Podoplanin (Pdpn) in Mus musculus

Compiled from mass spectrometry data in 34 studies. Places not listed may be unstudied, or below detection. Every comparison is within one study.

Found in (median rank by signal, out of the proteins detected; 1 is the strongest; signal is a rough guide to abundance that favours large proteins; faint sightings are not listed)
  tenocytes: rank 1300 of 6200 (1 study)
  cortex: rank 2100 of 6700 (1 study)
  aorta: rank 2200 of 4800 (1 study)
  neural progenitor cells: rank 2800 of 6300 (1 study)
  mammary xenograft tumor (Homo sapiens with Mus musculus): rank 3300 of 8100 (1 study)
  retina: rank 2900 of 6300 (2 studies, 2600 to 3200)
  muscle stem cells: rank 3300 of 6900 (1 study)
  primary myoblasts: rank 2700 of 4100 (1 study)
  embryonic fibroblasts: rank 3700 of 7600 (2 studies, 2700 to 4800)
  MEF cells: rank 3100 of 5100 (1 study)
  C2C12 cells: rank 3800 of 7200 (1 study)
  cortical neurons: rank 3900 of 6900 (1 study)
  sciatic nerve: rank 4000 of 7000 (3 studies, 3800 to 4200)
  forebrain: rank 4200 of 7600 (1 study)
  diaphragm: rank 4100 of 6100 (1 study)
  lung fibroblasts: rank 4700 of 7100 (1 study)
  dorsal root ganglion: rank 5300 of 8800 (2 studies, 4700 to 5800)
  striatum: rank 5200 of 7800 (1 study)
  brain: rank 5700 of 8400 (2 studies, 4500 to 6900)
  colon: rank 6000 of 8800 (1 study)

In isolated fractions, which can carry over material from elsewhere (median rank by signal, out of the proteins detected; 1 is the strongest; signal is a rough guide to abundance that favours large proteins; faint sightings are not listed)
  MC3T3-E1 cells, matrix vesicles: rank 360 of 1600 (1 study)
  hepatic stellate cells, membranes: rank 680 of 3900 (1 study)

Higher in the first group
  methyl beta-cyclodextrin (6 h) vs vehicle — membrane fraction of bone marrow cells from INR leukemic mice cultured ex vivo — 1.9× (n=3)
  methyl beta-cyclodextrin (24 h) vs vehicle — membrane fraction of bone marrow cells from INR leukemic mice cultured ex vivo — 8.2× (n=3)
  Compound 27 Elovl1 inhibitor (7 days) vs vehicle — membrane fraction of bone marrow cells from INR leukemic mice co-cultured with bone marrow endothelial cells — 2.1× (n=3)
  Zbed6 knockout vs wild type — C2C12 mouse myoblast cells — 1.7×
  CYLD-deficient vs wild-type, day 3 of reprogramming — mouse embryonic fibroblasts and early iPSC colonies during reprogramming with Yamanaka factors — 4.2× (n=3)
  CYLD-deficient vs wild-type, day 4 of reprogramming — mouse embryonic fibroblasts and early iPSC colonies during reprogramming with Yamanaka factors — 1.9× (n=3)
  48 h of epiblast-like cell induction vs untreated — mouse embryonic stem cells (E14TG2a) differentiated towards epiblast-like cells — quantified only in 48 h (n=4)
  72 h of epiblast-like cell induction vs untreated — mouse embryonic stem cells (E14TG2a) differentiated towards epiblast-like cells — quantified only in 72 h (n=4)
  450 mOsm/l medium vs 350 mOsm/l control, both at 37 °C — quiescent primary lung fibroblasts from mice, grown to confluence in culture — 2.9× (n=2)
  day 21 vs day 7 of osteogenic differentiation — matrix vesicles isolated from extracellular matrix of MC3T3-E1 mouse osteoblast cultures — 5.5× (n=3)
  osmotic stress (sucrose 450 mosm/L, 24 h) vs control medium, both mock transfected — mouse embryonic fibroblast (MEF) cells — 5.5× (n=5)
  osmotic stress (sucrose 450 mosm/L, 24 h) vs control medium, both Bpgm knockdown — mouse embryonic fibroblast (MEF) cells — 6.6× (n=5)
  cerulein-induced acute pancreatitis vs sham — pancreas of mice — 2.3× (n=6)
  14-week-old vs 4-week-old females — sciatic nerve of C57BL/6J mice — 1.9× (n=3)

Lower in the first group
  oxaliplatin (50 uM, 48 h) vs vehicle — cultured dorsal root ganglion explants of adult wild-type mice — 1.8× (n=4)
  day 3 vs day 0 of reprogramming, wild-type — mouse embryonic fibroblasts and early iPSC colonies during reprogramming with Yamanaka factors — 7.4× (n=3)
  day 3 vs day 0 of reprogramming, CYLD-deficient — mouse embryonic fibroblasts and early iPSC colonies during reprogramming with Yamanaka factors — 4× (n=3)
  medium from Atg7 knockout adipocytes vs medium from wild type adipocytes, both on high-fat diet — medium conditioned for 24 h by gonadal white adipose tissue adipocytes from high-fat-diet-fed mice — 2.6× (n=4)
  32 °C vs 37 °C, both in 350 mOsm/l medium — quiescent primary lung fibroblasts from mice, grown to confluence in culture — 1.5× (n=2)
  Ndufs4 knockout vs non-targeting control — allograft tumors of mouse melanoma cells grown in C57BL/6 mice — 2.2× (n=4)

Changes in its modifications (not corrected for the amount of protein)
  T53 O-GalNAc glycosylation (Q62011): Galnt3 knockout vs wild type — submandibular gland of six-month-old female mice — 1.4× higher (n=2)
  T53 O-GalNAc glycosylation (Q62011): Galnt3 knockout vs wild type — submandibular gland of six-month-old male mice — 1.5× higher (n=2)